EFHD1, EF-hand domain family member D1, Equus caballus

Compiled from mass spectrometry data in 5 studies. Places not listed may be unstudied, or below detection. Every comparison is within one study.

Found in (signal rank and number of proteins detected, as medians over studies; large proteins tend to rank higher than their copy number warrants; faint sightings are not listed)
- endometrium  no. 730 of 2000 (1 study)
- superficial digital flexor tendon  no. 1800 of 4600 (1 study)
- articular cartilage  no. 1700 of 3000 (1 study)
- common digital extensor tendon  no. 2000 of 3800 (1 study)
- deep digital flexor tendon  no. 2100 of 3900 (1 study)
- left atrium  no. 1800 of 2800 (2 studies, 1700 to 2000)